# Phosphorylation changes in human Jurkat T cells 15 minutes after activation (1 to 155 of 622)

Jurkat cells, a human T-cell leukemia line, were activated for 15 minutes and compared with unstimulated cells. Phosphopeptides were enriched and quantified by label-free mass spectrometry. Within minutes of T-cell receptor engagement, kinases such as ERK and PKC phosphorylate many cytoplasmic and nuclear substrates.

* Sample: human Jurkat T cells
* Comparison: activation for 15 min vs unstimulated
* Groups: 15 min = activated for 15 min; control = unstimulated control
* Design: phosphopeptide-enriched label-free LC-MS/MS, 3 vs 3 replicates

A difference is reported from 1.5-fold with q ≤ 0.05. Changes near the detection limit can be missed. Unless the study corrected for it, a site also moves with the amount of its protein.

Of 5232 phosphorylation sites compared, 434 were higher and 188 lower in “15 min” than in “control”.

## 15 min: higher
PRPF6 S143 (Pre-mRNA-processing factor 6) [O94906]: 20×, 3/3 agree; NOP56 S563 (Nucleolar protein 56) [O00567]: 16×, 3/3 agree; NUP98 S612 (Nuclear pore complex protein Nup98-Nup96) [P52948]: 11×, 3/3 agree; TRIM28 S473 (Transcription intermediary factor 1-beta) [Q13263]: 11×, 3/3 agree; PSMA3 S250 (Proteasome subunit alpha type-3) [P25788]: 9.7×, 3/3 agree; TRA2A S98 and/or S100 (Transformer-2 protein homolog alpha) [Q13595]: 9.1×, 3/3 agree; IFI16 S153 (Gamma-interferon-inducible protein 16) [Q16666]: 8.8×, 2/2 agree; DNAJC8 S35 (DnaJ homolog subfamily C member 8) [O75937]: 8.2×, 3/3 agree; ARPC1B S310 (Actin-related protein 2/3 complex subunit 1B) [O15143]: 7.9×, 2/2 agree; HMGN1 S7 (Non-histone chromosomal protein HMG-14) [P05114]: 7.7×, 3/3 agree.
ANKS1A S620 (Ankyrin repeat and SAM domain-containing protein 1A) [Q92625]: 7.3×, 3/3 agree; PNN S690 (Pinin) [Q9H307]: 7.2×, 3/3 agree; IGF2R S2479 (Cation-independent mannose-6-phosphate receptor) [P11717]: 7×, 3/3 agree; GNL1 T50 (Guanine nucleotide-binding protein-like 1) [P36915]: 7×, 3/3 agree; MORC2 S739 (ATPase MORC2) [Q9Y6X9]: 6.9×, 3/3 agree; H2AX S140 (Histone H2AX) [P16104]: 6.8×, 3/3 agree; SPN S355 (Leukosialin) [P16150]: 6.7×, 3/3 agree; HACD3 S114 (Very-long-chain (3R)-3-hydroxyacyl-CoA dehydratase 3) [Q9P035]: 6.6×, 3/3 agree; SYMPK T193 and/or S195 (Symplekin) [Q92797]: 6.4×, 3/3 agree; PHF2 S625 (Lysine-specific demethylase PHF2) [O75151]: 6.1×, 3/3 agree.
HDAC1 S393 (Histone deacetylase 1) [Q13547]: 6.1×, 3/3 agree; ADAR T601 (Double-stranded RNA-specific adenosine deaminase) [P55265]: 6.1×, 3/3 agree; BAZ1A T731 (Bromodomain adjacent to zinc finger domain protein 1A) [Q9NRL2]: 6×, 3/3 agree; ZNF22 S49 (Zinc finger protein 22) [P17026]: 6×, 3/3 agree; PHIP S674 (PH-interacting protein) [Q8WWQ0]: 5.9×, 3/3 agree; NCBP1 S22 (Nuclear cap-binding protein subunit 1) [Q09161]: 5.8×, 3/3 agree; SLC16A1 S213 (Monocarboxylate transporter 1) [P53985]: 5.7×, 3/3 agree; HDGFL2 S454 (Hepatoma-derived growth factor-related protein 2) [Q7Z4V5]: 5.7×, 3/3 agree; MATR3 T150 (Matrin-3) [P43243]: 5.5×, 3/3 agree; STIM1 S519 (Stromal interaction molecule 1) [Q13586]: 5.5×, 3/3 agree.
CTDSPL2 S28 (CTD small phosphatase-like protein 2) [Q05D32]: 5.4×, 3/3 agree; CHD4 S1535 (Chromodomain-helicase-DNA-binding protein 4) [Q14839]: 5.4×, 3/3 agree; STIM2 S697 (Stromal interaction molecule 2) [Q9P246]: 5.4×, 2/2 agree; PRP4K S144 (Serine/threonine-protein kinase PRP4 homolog) [Q13523]: 5.3×, 2/2 agree; STMN1 S25 (Stathmin) [P16949]: 5.3×, 3/3 agree; PTPRC S1299 (Receptor-type tyrosine-protein phosphatase C) [P08575]: 5.3×, 2/2 agree; FUNDC2 S151 (FUN14 domain-containing protein 2) [Q9BWH2]: 5.2×, 3/3 agree; NOP56 S520 (Nucleolar protein 56) [O00567]: 5.2×, 3/3 agree; SRSF7 S231 and/or S233 (Serine/arginine-rich splicing factor 7) [Q16629]: 5.2×, 3/3 agree; SART1 S474 and/or S486 (U4/U6.U5 tri-snRNP-associated protein 1) [O43290]: 5.1×, 2/2 agree.
ZC3H11A S759 (Zinc finger CCCH domain-containing protein 11A) [O75152]: 5.1×, 3/3 agree; PALLD S893 (Palladin) [Q8WX93]: 5.1×, 3/3 agree; HLA-A S343 (HLA class I histocompatibility antigen, A alpha chain) [P04439]: 5×, 3/3 agree; SMARCA5 S66 (SWI/SNF-related matrix-associated actin-dependent regulator of chromatin subfamily A member 5) [O60264]: 5×, 2/2 agree; PBRM1 S948 (Protein polybromo-1) [Q86U86]: 5×, 3/3 agree; VWA7 S461 (von Willebrand factor A domain-containing protein 7) [Q9Y334]: 5×, 3/3 agree; CCDC86 S217 (Coiled-coil domain-containing protein 86) [Q9H6F5]: 5×, 3/3 agree; SPN S291 (Leukosialin) [P16150]: 5×, 3/3 agree; NUP50 S221 (Nuclear pore complex protein Nup50) [Q9UKX7]: 5×, 3/3 agree; ARID1A S363 (AT-rich interactive domain-containing protein 1A) [O14497]: 5×, 3/3 agree.
RPRD2 S374 (Regulation of nuclear pre-mRNA domain-containing protein 2) [Q5VT52]: 4.8×, 3/3 agree; NUP153 S338 (Nuclear pore complex protein Nup153) [P49790]: 4.8×, 3/3 agree; LMNB1 T20 (Lamin-B1) [P20700]: 4.8×, 3/3 agree; ZNF444 S232 (Zinc finger protein 444) [Q8N0Y2]: 4.8×, 3/3 agree; PHF2 S899 (Lysine-specific demethylase PHF2) [O75151]: 4.8×, 3/3 agree; RPP30 S251 (Ribonuclease P protein subunit p30) [P78346]: 4.8×, 3/3 agree; ZC3H14 S390 (Zinc finger CCCH domain-containing protein 14) [Q6PJT7]: 4.6×, 2/2 agree; PPM1G S527 (Protein phosphatase 1G) [O15355]: 4.6×, 3/3 agree; SUZ12 S546 (Polycomb protein SUZ12) [Q15022]: 4.6×, 3/3 agree; PDCD5 S119 (Programmed cell death protein 5) [O14737]: 4.6×, 3/3 agree.
SRRM2 S2272 (Serine/arginine repetitive matrix protein 2) [Q9UQ35]: 4.5×, 3/3 agree; PDHA1 S293 (Pyruvate dehydrogenase E1 component subunit alpha, somatic form, mitochondrial) [P08559]: 4.5×, 3/3 agree; PWP1 S50 (Periodic tryptophan protein 1 homolog) [Q13610]: 4.5×, 3/3 agree; ATXN2L S449 (Ataxin-2-like protein) [Q8WWM7]: 4.5×, 3/3 agree; SRRM2 S1462 and/or S1463 (Serine/arginine repetitive matrix protein 2) [Q9UQ35]: 4.5×, 3/3 agree; ARHGEF6 S640 (Rho guanine nucleotide exchange factor 6) [Q15052]: 4.5×, 3/3 agree; RBM33 S973 (RNA-binding protein 33) [Q96EV2]: 4.4×, 3/3 agree; PRP4K S93 (Serine/threonine-protein kinase PRP4 homolog) [Q13523]: 4.4×, 3/3 agree; REEP4 S152 (Receptor expression-enhancing protein 4) [Q9H6H4]: 4.4×, 3/3 agree; NOL8 S365 (Nucleolar protein 8) [Q76FK4]: 4.4×, 3/3 agree.
EIF4B S497 (Eukaryotic translation initiation factor 4B) [P23588]: 4.3×, 3/3 agree; SIN3A S832 (Paired amphipathic helix protein Sin3a) [Q96ST3]: 4.3×, 3/3 agree; LARP7 S298 (La-related protein 7) [Q4G0J3]: 4.3×, 3/3 agree; DEK T13 (Protein DEK) [P35659]: 4.3×, 3/3 agree; CFTR S1442 and/or S1444 (Cystic fibrosis transmembrane conductance regulator) [P13569]: 4.3×, 3/3 agree; LARP7 S300 (La-related protein 7) [Q4G0J3]: 4.2×, 3/3 agree; LARP7 S299 (La-related protein 7) [Q4G0J3]: 4.2×, 3/3 agree; SNW1 S232 (SNW domain-containing protein 1) [Q13573]: 4.2×, 3/3 agree.

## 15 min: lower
RPS2 S281 (Small ribosomal subunit protein uS5) [P15880]: 99×, 2/2 agree; FBRSL1 S830 (Fibrosin-1-like protein) [Q9HCM7]: 44×, 2/2 agree; AP3D1 S688 (AP-3 complex subunit delta-1) [O14617]: 9.6×, 3/3 agree; SRSF4 S450 (Serine/arginine-rich splicing factor 4) [Q08170]: 5.2×, 3/3 agree; UBR4 S1763 (E3 ubiquitin-protein ligase UBR4) [Q5T4S7]: 5×, 3/3 agree; SPTBN1 T2328 (Spectrin beta chain, non-erythrocytic 1) [Q01082]: 3.8×, 3/3 agree; REPS1 S170 (RalBP1-associated Eps domain-containing protein 1) [Q96D71]: 3.6×, 3/3 agree; SPTBN1 T2187 (Spectrin beta chain, non-erythrocytic 1) [Q01082]: 3.6×, 3/3 agree; RASAL3 S224 (RAS protein activator like-3) [Q86YV0]: 3.4×, 2/2 agree.
PRRC2C S1249 (Protein PRRC2C) [Q9Y520]: 3.4×, 3/3 agree; MCM4 S3 (DNA replication licensing factor MCM4) [P33991]: 3.3×, 3/3 agree; DIAPH1 S22 (Protein diaphanous homolog 1) [O60610]: 3.3×, 2/2 agree; PRRC2C S2694 (Protein PRRC2C) [Q9Y520]: 3.3×, 2/2 agree; H3C15 S29 (Histone H3.2) [Q71DI3]: 3.2×, 2/2 agree; H1-4 T146 (Histone H1.4) [P10412]: 3.2×, 3/3 agree; RASAL3 S231 (RAS protein activator like-3) [Q86YV0]: 3.2×, 3/3 agree; EIF3A S881 (Eukaryotic translation initiation factor 3 subunit A) [Q14152]: 3.2×, 2/2 agree; NUMA1 S1769 (Nuclear mitotic apparatus protein 1) [Q14980]: 3.1×, 2/2 agree.
ZNF444 S235 (Zinc finger protein 444) [Q8N0Y2]: 3.1×, 3/3 agree; ZC3H13 S1017 (Zinc finger CCCH domain-containing protein 13) [Q5T200]: 3×, 3/3 agree; LSM11 S21 (U7 snRNA-associated Sm-like protein LSm11) [P83369]: 3×, 3/3 agree; H1-2 T146 (Histone H1.2) [P16403]: 3×, 3/3 agree; PPP1R12A T696 (Protein phosphatase 1 regulatory subunit 12A) [O14974]: 3×, 2/2 agree; NCL T76 (Nucleolin) [P19338]: 3×, 3/3 agree; SRRM2 T598 (Serine/arginine repetitive matrix protein 2) [Q9UQ35]: 3×, 3/3 agree; NPM1 T199 (Nucleophosmin) [P06748]: 2.9×, 3/3 agree; THAP4 T154 (Peroxynitrite isomerase THAP4) [Q8WY91]: 2.9×, 3/3 agree.
LBR S71 (Delta(14)-sterol reductase LBR) [Q14739]: 2.9×, 3/3 agree; STK11IP S482 (Serine/threonine-protein kinase 11-interacting protein) [Q8N1F8]: 2.9×, 3/3 agree; INPP5J S914 (Phosphatidylinositol 4,5-bisphosphate 5-phosphatase A) [Q15735]: 2.8×, 3/3 agree; ZC3H13 S1264 (Zinc finger CCCH domain-containing protein 13) [Q5T200]: 2.8×, 2/2 agree; LCK Y505 (Tyrosine-protein kinase Lck) [P06239]: 2.8×, 2/2 agree; MARCKSL1 S36 (MARCKS-related protein) [P49006]: 2.7×, 3/3 agree; RASAL3 S228 (RAS protein activator like-3) [Q86YV0]: 2.7×, 3/3 agree; SMARCC1 T398 (SWI/SNF complex subunit SMARCC1) [Q92922]: 2.7×, 3/3 agree; SRRM2 S566 (Serine/arginine repetitive matrix protein 2) [Q9UQ35]: 2.7×, 3/3 agree.
SRRM2 S562 and/or S564 (Serine/arginine repetitive matrix protein 2) [Q9UQ35]: 2.7×, 3/3 agree; ELOA S267 (Elongin-A) [Q14241]: 2.7×, 3/3 agree; SETD2 S614 (Histone-lysine N-methyltransferase SETD2) [Q9BYW2]: 2.7×, 3/3 agree; FIP1L1 S554 (Pre-mRNA 3'-end-processing factor FIP1) [Q6UN15]: 2.6×, 2/2 agree; TCF12 S333 (Transcription factor 12) [Q99081]: 2.6×, 3/3 agree; NACC2 S51 (Nucleus accumbens-associated protein 2) [Q96BF6]: 2.5×, 2/2 agree; PITPNC1 S26 (Cytoplasmic phosphatidylinositol transfer protein 1) [Q9UKF7]: 2.4×, 3/3 agree; DOCK2 S1784 (Dedicator of cytokinesis protein 2) [Q92608]: 2.4×, 3/3 agree; TPX2 T369 (Targeting protein for Xklp2) [Q9ULW0]: 2.4×, 2/2 agree.
EEF2 T59 (Elongation factor 2) [P13639]: 2.4×, 2/2 agree; SEPTIN6 T418 (Septin-6) [Q14141]: 2.4×, 3/3 agree; CCDC97 S212 (Coiled-coil domain-containing protein 97) [Q96F63]: 2.4×, 3/3 agree; BLTP3B S989 (Bridge-like lipid transfer protein family member 3B) [A0JNW5]: 2.3×, 2/2 agree; ZMYND8 S490 (MYND-type zinc finger-containing chromatin reader ZMYND8) [Q9ULU4]: 2.3×, 2/2 agree; SALL2 S802 (Sal-like protein 2) [Q9Y467]: 2.3×, 3/3 agree; FMNL1 S184 (Formin-like protein 1) [O95466]: 2.3×, 3/3 agree; KANSL3 S511 (KAT8 regulatory NSL complex subunit 3) [Q9P2N6]: 2.3×, 2/2 agree; NAA10 S182 (N-alpha-acetyltransferase 10) [P41227]: 2.3×, 3/3 agree.
AAK1 S678 (AP2-associated protein kinase 1) [Q2M2I8]: 2.3×, 3/3 agree; PRR35 S342 (Proline-rich protein 35) [P0CG20]: 2.3×, 2/2 agree; ASF1B T179 (Histone chaperone ASF1B) [Q9NVP2]: 2.2×, 2/2 agree; THOC5 S28 (THO complex subunit 5) [Q13769]: 2.2×, 3/3 agree; NDRG1 T346 (Protein NDRG1) [Q92597]: 2.2×, 2/2 agree; NUMA1 S1856 (Nuclear mitotic apparatus protein 1) [Q14980]: 2.2×, 3/3 agree; GRK5 S484 (G protein-coupled receptor kinase 5) [P34947]: 2.2×, 2/2 agree; SYNRG T1100 (Synergin gamma) [Q9UMZ2]: 2.2×, 3/3 agree; LIG1 T233 (DNA ligase 1) [P18858]: 2.1×, 3/3 agree.
P0C880 S14 (Putative uncharacterized protein FLJ40606): 2.1×, 3/3 agree; SMARCA4 S1382 (SWI/SNF-related matrix-associated actin-dependent regulator of chromatin subfamily A member 4) [P51532]: 2.1×, 3/3 agree; DSTN S3 (Destrin) [P60981]: 2.1×, 3/3 agree; RBM12 S413 (RNA-binding protein 12) [Q9NTZ6]: 2.1×, 3/3 agree; MCM4 S120 (DNA replication licensing factor MCM4) [P33991]: 2.1×, 3/3 agree; MSN S407 (Moesin) [P26038]: 2×, 3/3 agree; TOP1MT T472 (DNA topoisomerase I, mitochondrial) [Q969P6]: 2×, 3/3 agree; KAT7 S57 (Histone acetyltransferase KAT7) [O95251]: 2×, 3/3 agree; SMARCAD1 S152 (SWI/SNF-related matrix-associated actin-dependent regulator of chromatin subfamily A containing DEAD/H box 1) [Q9H4L7]: 2×, 3/3 agree.
CFL1 S3 (Cofilin-1) [P23528]: 2×, 3/3 agree; GTF2I T558 (General transcription factor II-I) [P78347]: 2×, 3/3 agree; MED1 S1000 (Mediator of RNA polymerase II transcription subunit 1) [Q15648]: 2×, 3/3 agree; PNISR S726 (Arginine/serine-rich protein PNISR) [Q8TF01]: 2×, 3/3 agree; OSTF1 S213 (Osteoclast-stimulating factor 1) [Q92882]: 2×, 3/3 agree.

Many of the strongest increases fall on nuclear RNA-processing and chromatin proteins, such as PRPF6, TRA2A, pinin, HDAC1 and TRIM28, and on leukosialin (CD43/SPN). Most of these changes persist at later time points. A single site on ribosomal protein uS5 (RPS2 S281) drops almost completely.